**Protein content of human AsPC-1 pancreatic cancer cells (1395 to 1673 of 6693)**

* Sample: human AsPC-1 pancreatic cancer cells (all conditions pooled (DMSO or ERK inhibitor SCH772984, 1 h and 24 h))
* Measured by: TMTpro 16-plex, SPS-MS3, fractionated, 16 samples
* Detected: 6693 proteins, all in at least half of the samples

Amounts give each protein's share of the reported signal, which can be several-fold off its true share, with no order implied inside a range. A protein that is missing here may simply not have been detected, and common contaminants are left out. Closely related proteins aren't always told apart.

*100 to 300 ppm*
Multidrug resistance-associated protein 1 (ABCC1) [P33527]; Palmitoyl-protein thioesterase ABHD10, mitochondrial (ABHD10) [Q9NUJ1]; Active breakpoint cluster region-related protein (ABR) [Q12979]; Short-chain specific acyl-CoA dehydrogenase, mitochondrial (ACADS) [P16219]; Acyl-coenzyme A thioesterase 1 (ACOT1/ACOT2) [Q86TX2]; Actin-like protein 6A (ACTL6A) [O96019]; Disintegrin and metalloproteinase domain-containing protein 10 (ADAM10) [O14672]; ATPase family gene 2 protein homolog A (AFG2A) [Q8NB90]; Glycogen debranching enzyme (AGL) [P35573]; AH receptor-interacting protein (AIP) [O00170]; GTP:AMP phosphotransferase AK3, mitochondrial (AK3) [Q9UIJ7]; Anoctamin-6 (ANO6) [Q4KMQ2]; Anthrax toxin receptor 2 (ANTXR2) [P58335]; AP-1 complex subunit mu-1 (AP1M1) [Q9BXS5]; ADP-ribosylation factor GTPase-activating protein 1 (ARFGAP1) [Q8N6T3]; ADP-ribosylation factor GTPase-activating protein 2 (ARFGAP2) [Q8N6H7]; Rho GTPase-activating protein 12 (ARHGAP12) [Q8IWW6]; Rho guanine nucleotide exchange factor 1 (ARHGEF1) [Q92888]; Damage-control phosphatase ARMT1 (ARMT1) [Q9H993]; ATPase family AAA domain-containing protein 3A (ATAD3A) [Q9NVI7]; Ataxin-10 (ATXN10) [Q9UBB4]; Late secretory pathway protein AVL9 homolog (AVL9) [Q8NBF6]; BAG family molecular chaperone regulator 2 (BAG2) [O95816]; BAR/IMD domain-containing adapter protein 2 (BAIAP2) [Q9UQB8]; Bcl-2-associated transcription factor 1 (BCLAF1) [Q9NYF8].
Ribosome biogenesis protein BMS1 homolog (BMS1) [Q14692]; eIF5-mimic protein 2 (BZW1) [Q7L1Q6]; Ester hydrolase C11orf54 (C11orf54) [Q9H0W9]; Calpain small subunit 1 (CAPNS1) [P04632]; F-actin-uncapping protein LRRC16A (CARMIL1) [Q5VZK9]; Catalase (CAT) [P04040]; Caveolin-1 (CAV1) [Q03135]; Chromobox protein homolog 1 (CBX1) [P83916]; Coiled-coil domain-containing protein 50 (CCDC50) [Q8IVM0]; CD9 antigen (CD9) [P21926]; CUB domain-containing protein 1 (CDCP1) [Q9H5V8]; Cyclin-dependent kinase 11B (CDK11B) [P21127]; CUGBP Elav-like family member 1 (CELF1) [Q92879]; Centromere protein F (CENPF) [P49454]; Cocaine esterase (CES2) [O00748]; Calcium homeostasis endoplasmic reticulum protein (CHERP) [Q8IWX8]; Cysteine and histidine-rich domain-containing protein 1 (CHORDC1) [Q9UHD1]; CDGSH iron-sulfur domain-containing protein 1 (CISD1) [Q9NZ45]; Chloride intracellular channel protein 5 (CLIC5) [Q9NZA1]; Clustered mitochondria protein homolog (CLUH) [O75153]; Procollagen galactosyltransferase 1 (COLGALT1) [Q8NBJ5]; Catechol O-methyltransferase (COMT) [P21964]; Copine-3 (CPNE3) [O75131]; Casein kinase I isoform alpha (CSNK1A1/CSNK1A1L) [P48729]; Transcriptional repressor CTCF (CTCF) [P49711].
Beta-catenin-like protein 1 (CTNNBL1) [Q8WYA6]; RNA polymerase-associated protein CTR9 homolog (CTR9) [Q6PD62]; Lysosomal protective protein (CTSA) [P10619]; Dipeptidyl peptidase 1 (CTSC) [P53634]; NADH-cytochrome b5 reductase 1 (CYB5R1) [Q9UHQ9]; Lanosterol 14-alpha demethylase (CYP51A1) [Q16850]; Small ribosomal subunit protein mS29 (DAP3) [P51398]; DDB1- and CUL4-associated factor 13 (DCAF13) [Q9NV06]; Probable ATP-dependent RNA helicase DDX56 (DDX56) [Q9NY93]; Deoxyribose-phosphate aldolase (DERA) [Q9Y315]; Delta(24)-sterol reductase (DHCR24) [Q15392]; ATP-dependent RNA helicase DHX29 (DHX29) [Q7Z478]; Death-inducer obliterator 1 (DIDO1) [Q9BTC0]; DnaJ homolog subfamily A member 3, mitochondrial (DNAJA3) [Q96EY1]; DnaJ homolog subfamily B member 11 (DNAJB11) [Q9UBS4]; DnaJ homolog subfamily C member 2 (DNAJC2) [Q99543]; DnaJ homolog subfamily C member 7 (DNAJC7) [Q99615]; Deoxynucleotidyltransferase terminal-interacting protein 2 (DNTTIP2) [Q5QJE6]; Developmentally-regulated GTP-binding protein 2 (DRG2) [P55039]; Dynein light chain 1, cytoplasmic (DYNLL1) [P63167]; Endothelin-converting enzyme 1 (ECE1) [P42892]; Enhancer of mRNA-decapping protein 4 (EDC4) [Q6P2E9]; Endothelial differentiation-related factor 1 (EDF1) [O60869]; Elongation factor-like GTPase 1 (EFL1) [Q7Z2Z2]; EH domain-containing protein 4 (EHD4) [Q9H223].
Eukaryotic translation initiation factor 4E type 2 (EIF4E2) [O60573]; Engulfment and cell motility protein 2 (ELMO2) [Q96JJ3]; Elongator complex protein 1 (ELP1) [O95163]; Enolase-phosphatase E1 (ENOPH1) [Q9UHY7]; Epidermal growth factor receptor kinase substrate 8-like protein 2 (EPS8L2) [Q9H6S3]; Exocyst complex component 4 (EXOC4) [Q96A65]; FAS-associated factor 1 (FAF1) [Q9UNN5]; FAS-associated factor 2 (FAF2) [Q96CS3]; Fatty acyl-CoA reductase 1 (FAR1) [Q8WVX9]; Peptidyl-prolyl cis-trans isomerase FKBP3 (FKBP3) [Q00688]; Peptidyl-prolyl cis-trans isomerase FKBP8 (FKBP8) [Q14318]; Ras GTPase-activating protein-binding protein 2 (G3BP2) [Q9UN86]; Cyclin-G-associated kinase (GAK) [O14976]; N-acetylgalactosamine kinase (GALK2) [Q01415]; Polypeptide N-acetylgalactosaminyltransferase 1 (GALNT1) [Q10472]; N-acetylgalactosaminyltransferase 7 (GALNT7) [Q86SF2]; GTPase-activating protein and VPS9 domain-containing protein 1 (GAPVD1) [Q14C86]; H/ACA ribonucleoprotein complex subunit 1 (GAR1) [Q9NY12]; Gamma-glutamylcyclotransferase (GGCT) [O75223]; Glycosyltransferase 8 domain-containing protein 1 (GLT8D1) [Q68CQ7]; Guanine nucleotide-binding protein-like 3 (GNL3) [Q9BVP2]; Golgi integral membrane protein 4 (GOLIM4) [O00461]; Glyoxylate reductase/hydroxypyruvate reductase (GRHPR) [Q9UBQ7]; G-rich sequence factor 1 (GRSF1) [Q12849]; Gasdermin-D (GSDMD) [P57764].
GTP-binding protein 10 (GTPBP10) [A4D1E9]; Very-long-chain (3R)-3-hydroxyacyl-CoA dehydratase 3 (HACD3) [Q9P035]; Hepatoma-derived growth factor-related protein 2 (HDGFL2) [Q7Z4V5]; 3-hydroxyisobutyryl-CoA hydrolase, mitochondrial (HIBCH) [Q6NVY1]; Hexokinase-2 (HK2) [P52789]; High mobility group protein HMGI-C (HMGA2) [P52926]; Non-histone chromosomal protein HMG-14 (HMGN1) [P05114]; Heterogeneous nuclear ribonucleoprotein H3 (HNRNPH3) [P31942]; Protein HTATIP2 (HTATIP2) [Q9BUP3]; Huntingtin (HTT) [P42858]; Isocitrate dehydrogenase [NAD] subunit alpha, mitochondrial (IDH3A) [P50213]; Gamma-interferon-inducible protein 16 (IFI16) [Q16666]; Insulin-like growth factor 2 mRNA-binding protein 2 (IGF2BP2) [Q9Y6M1]; Integrator complex subunit 1 (INTS1) [Q8N201]; Integrator complex subunit 3 (INTS3) [Q68E01]; Isovaleryl-CoA dehydrogenase, mitochondrial (IVD) [P26440]; Galectin-2 (LGALS2) [P05162]; DNA ligase 1 (LIG1) [P18858]; LIM and cysteine-rich domains protein 1 (LMCD1) [Q9NZU5]; Leucyl-cystinyl aminopeptidase (LNPEP) [Q9UIQ6]; Leucine-rich repeat-containing protein 47 (LRRC47) [Q8N1G4]; Latexin (LXN) [Q9BS40]; Acyl-protein thioesterase 1 (LYPLA1) [O75608]; Mesencephalic astrocyte-derived neurotrophic factor (MANF) [P55145]; Dual specificity mitogen-activated protein kinase kinase 3 (MAP2K3) [P46734].
Mitochondrial antiviral-signaling protein (MAVS) [Q7Z434]; 7SK snRNA methylphosphate capping enzyme (MEPCE) [Q7L2J0]; Methionine aminopeptidase 1 (METAP1) [P53582]; N(6)-adenosine-methyltransferase catalytic subunit METTL3 (METTL3) [Q86U44]; Microsomal glutathione S-transferase 1 (MGST1) [P10620]; Malectin (MLEC) [Q14165]; Double-strand break repair protein MRE11 (MRE11) [P49959]; Large ribosomal subunit protein bL21m (MRPL21) [Q7Z2W9]; Large ribosomal subunit protein mL40 (MRPL40) [Q9NQ50]; Large ribosomal subunit protein uL29m (MRPL47) [Q9HD33]; Small ribosomal subunit protein uS9m (MRPS9) [P82933]; DNA mismatch repair protein Msh2 (MSH2) [P43246]; Mitochondrial carrier homolog 2 (MTCH2) [Q9Y6C9]; Serine/threonine-protein kinase mTOR (MTOR) [P42345]; Poly(A) RNA polymerase, mitochondrial (MTPAP) [Q9NVV4]; N-alpha-acetyltransferase 50 (NAA50) [Q9GZZ1]; N-acetyl-D-glucosamine kinase (NAGK) [Q9UJ70]; Nicotinate phosphoribosyltransferase (NAPRT) [Q6XQN6]; Condensin complex subunit 3 (NCAPG) [Q9BPX3]; BOS complex subunit NCLN (NCLN) [Q969V3]; NADH dehydrogenase [ubiquinone] 1 alpha subcomplex subunit 10, mitochondrial (NDUFA10) [O95299]; Cytochrome c oxidase subunit NDUFA4 (NDUFA4) [O00483]; NADH dehydrogenase [ubiquinone] 1 alpha subcomplex subunit 9, mitochondrial (NDUFA9) [Q16795]; NADH dehydrogenase [ubiquinone] iron-sulfur protein 2, mitochondrial (NDUFS2) [O75306]; NHL repeat-containing protein 2 (NHLRC2) [Q8NBF2].
MKI67 FHA domain-interacting nucleolar phosphoprotein (NIFK) [Q9BYG3]; N-myc-interactor (NMI) [Q13287]; Nucleolar protein 6 (NOL6) [Q9H6R4]; NPC intracellular cholesterol transporter 1 (NPC1) [O15118]; Nuclear protein localization protein 4 homolog (NPLOC4) [Q8TAT6]; Nardilysin (NRDC) [O43847]; Sterol-4-alpha-carboxylate 3-dehydrogenase, decarboxylating (NSDHL) [Q15738]; Nucleobindin-2 (NUCB2) [P80303]; NudC domain-containing protein 1 (NUDCD1) [Q96RS6]; Diphosphoinositol polyphosphate phosphohydrolase NUDT4B (NUDT4B) [A0A024RBG1]; Nuclear pore complex protein Nup153 (NUP153) [P49790]; Nucleoporin NUP188 (NUP188) [Q5SRE5]; OCIA domain-containing protein 2 (OCIAD2) [Q56VL3]; Oxysterol-binding protein-related protein 1 (OSBPL1A) [Q9BXW6]; Oligosaccharyltransferase complex subunit OSTC (OSTC) [Q9NRP0]; Serine/threonine-protein kinase OSR1 (OXSR1) [O95747]; Polyadenylate-binding protein 4 (PABPC4) [Q13310]; RNA polymerase II-associated factor 1 homolog (PAF1) [Q8N7H5]; Poly(A) polymerase alpha (PAPOLA) [P51003]; Bifunctional 3'-phosphoadenosine 5'-phosphosulfate synthase 1 (PAPSS1) [O43252]; Alpha-parvin (PARVA) [Q9NVD7]; PCI domain-containing protein 2 (PCID2) [Q5JVF3]; PEST proteolytic signal-containing nuclear protein (PCNP) [Q8WW12]; Ethanolamine-phosphate cytidylyltransferase (PCYT2) [Q99447]; 28 kDa heat- and acid-stable phosphoprotein (PDAP1) [Q13442].
Programmed cell death protein 6 (PDCD6) [O75340]; 2',5'-phosphodiesterase 12 (PDE12) [Q6L8Q7]; Peroxisomal membrane protein 11B (PEX11B) [O96011]; Prefoldin subunit 2 (PFDN2) [Q9UHV9]; Phosphopentomutase (PGM2) [Q96G03]; Phosphoacetylglucosamine mutase (PGM3) [O95394]; Phosphatidylinositol-binding clathrin assembly protein (PICALM) [Q13492]; Peptidyl-prolyl cis-trans isomerase NIMA-interacting 4 (PIN4) [Q9Y237]; Phosphatidylinositol transfer protein alpha isoform (PITPNA) [Q00169]; Plakophilin-2 (PKP2) [Q99959]; Procollagen-lysine,2-oxoglutarate 5-dioxygenase 1 (PLOD1) [Q02809]; Multifunctional procollagen lysine hydroxylase and glycosyltransferase LH3 (PLOD3) [O60568]; Mitochondrial-processing peptidase subunit alpha (PMPCA) [Q10713]; Mitochondrial-processing peptidase subunit beta (PMPCB) [O75439]; DNA-directed RNA polymerase I subunit RPA1 (POLR1A) [O95602]; DNA-directed RNA polymerase II subunit RPB1 (POLR2A) [P24928]; DNA-directed RNA polymerase II subunit RPB2 (POLR2B) [P30876]; Serum paraoxonase/arylesterase 2 (PON2) [Q15165]; Liprin-alpha-1 (PPFIA1) [Q13136]; Calcineurin subunit B type 1 (PPP3R1) [P63098]; 5'-AMP-activated protein kinase subunit beta-1 (PRKAB1) [Q9Y478]; cAMP-dependent protein kinase type I-beta regulatory subunit (PRKAR1B) [P31321]; Protein arginine N-methyltransferase 3 (PRMT3) [O60678]; U4/U6 small nuclear ribonucleoprotein Prp3 (PRPF3) [O43395]; U4/U6 small nuclear ribonucleoprotein Prp31 (PRPF31) [Q8WWY3].
U4/U6 small nuclear ribonucleoprotein Prp4 (PRPF4) [O43172]; Protein PRRC1 (PRRC1) [Q96M27]; Proteasome activator complex subunit 4 (PSME4) [Q14997]; N-acetyltaurine hydrolase (PTER) [Q96BW5]; Focal adhesion kinase 1 (PTK2) [Q05397]; Protein-tyrosine kinase 2-beta (PTK2B) [Q14289]; Serine/threonine-protein phosphatase 2A activator (PTPA) [Q15257]; Pituitary tumor-transforming gene 1 protein-interacting protein (PTTG1IP) [P53801]; Ras-related protein Rab-10 (RAB10) [P61026]; Ras-related protein Rab-18 (RAB18) [Q9NP72]; Ras-related protein Rab-1A (RAB1A) [P62820]; Ras-related C3 botulinum toxin substrate 1 (RAC1/RAC3) [P63000]; mRNA export factor RAE1 (RAE1) [P78406]; Ras-specific guanine nucleotide-releasing factor RalGPS2 (RALGPS2) [Q86X27]; Ran-binding protein 3 (RANBP3) [Q9H6Z4]; RNA-binding protein 14 (RBM14) [Q96PK6]; RNA-binding protein 25 (RBM25) [P49756]; RNA-binding protein 27 (RBM27) [Q9P2N5]; Reticulocalbin-2 (RCN2) [Q14257]; Protein RER1 (RER1) [O15258]; Replication factor C subunit 4 (RFC4) [P35249]; Ras and Rab interactor 1 (RIN1) [Q13671]; RNA polymerase II-associated protein 3 (RPAP3) [Q9H6T3]; Large ribosomal subunit protein eL22 (RPL22) [P35268]; Large ribosomal subunit protein eL36 (RPL36) [Q9Y3U8].
Regulation of nuclear pre-mRNA domain-containing protein 1B (RPRD1B) [Q9NQG5]; RNA 3'-terminal phosphate cyclase (RTCA) [O00442]; RUN and FYVE domain-containing protein 1 (RUFY1) [Q96T51]; Phosphatidylinositol-3-phosphatase SAC1 (SACM1L) [Q9NTJ5]; Protein strawberry notch homolog 1 (SBNO1) [A3KN83]; Protein scribble homolog (SCRIB) [Q14160]; SEC14-like protein 2 (SEC14L2) [O76054]; Protein transport protein Sec23A (SEC23A) [Q15436]; SEC23-interacting protein (SEC23IP) [Q9Y6Y8]; Selenide, water dikinase 1 (SEPHS1) [P49903]; Small glutamine-rich tetratricopeptide repeat-containing protein alpha (SGTA) [O43765]; Adapter SH3BGRL (SH3BGRL) [O75368]; SH3 domain-containing kinase-binding protein 1 (SH3KBP1) [Q96B97]; Paired amphipathic helix protein Sin3a (SIN3A) [Q96ST3]; Superkiller complex protein 3 (SKIC3) [Q6PGP7]; Synaptosomal-associated protein 23 (SNAP23) [O00161]; NHP2-like protein 1 (SNU13) [P55769]; Sorting nexin-6 (SNX6) [Q9UNH7]; Protein SON (SON) [P18583]; Sorbitol dehydrogenase (SORD) [Q00796]; SPRY domain-containing protein 4 (SPRYD4) [Q8WW59]; Serine palmitoyltransferase 2 (SPTLC2) [O15270]; Signal recognition particle receptor subunit beta (SRPRB) [Q9Y5M8]; Serine/arginine repetitive matrix protein 1 (SRRM1) [Q8IYB3]; Serine/arginine-rich splicing factor 4 (SRSF4) [Q08170].
Serine/arginine-rich splicing factor 7 (SRSF7) [Q16629]; Syntaxin-binding protein 3 (STXBP3) [O00186]; Transducin beta-like protein 3 (TBL3) [Q12788]; Transcription elongation factor A protein 1 (TCEA1) [P23193]; Transcription elongation regulator 1 (TCERG1) [O14776]; Thimet oligopeptidase (THOP1) [P52888]; Talin-2 (TLN2) [Q9Y4G6]; Transmembrane emp24 domain-containing protein 9 (TMED9) [Q9BVK6]; Transmembrane protein 43 (TMEM43) [Q9BTV4]; Transportin-3 (TNPO3) [Q9Y5L0]; TNF receptor-associated factor 2 (TRAF2) [Q12933]; tRNA methyltransferase 10 homolog C (TRMT10C) [Q7L0Y3]; Pre-rRNA-processing protein TSR1 homolog (TSR1) [Q2NL82]; Tubulin beta-3 chain (TUBB3) [Q13509]; U2 snRNP-associated SURP motif-containing protein (U2SURP) [O15042]; Ubiquitin carboxyl-terminal hydrolase isozyme L5 (UCHL5) [Q9Y5K5]; Uridine 5'-monophosphate synthase (UMPS) [P11172]; Protein unc-45 homolog A (UNC45A) [Q9H3U1]; Harmonin (USH1C) [Q9Y6N9]; Ubiquitin carboxyl-terminal hydrolase 10 (USP10) [Q14694]; Ubiquitin carboxyl-terminal hydrolase 47 (USP47) [Q96K76]; Vacuolar protein sorting-associated protein VTA1 homolog (VTA1) [Q9NP79]; WD repeat-containing protein 3 (WDR3) [Q9UNX4]; WD repeat-containing protein 36 (WDR36) [Q8NI36]; Exportin-7 (XPO7) [Q9UIA9].
YLP motif-containing protein 1 (YLPM1) [P49750]; ATP-dependent zinc metalloprotease YME1L1 (YME1L1) [Q96TA2]; YTH domain-containing protein 1 (YTHDC1) [Q96MU7]; Zinc finger CCHC domain-containing protein 8 (ZCCHC8) [Q6NZY4].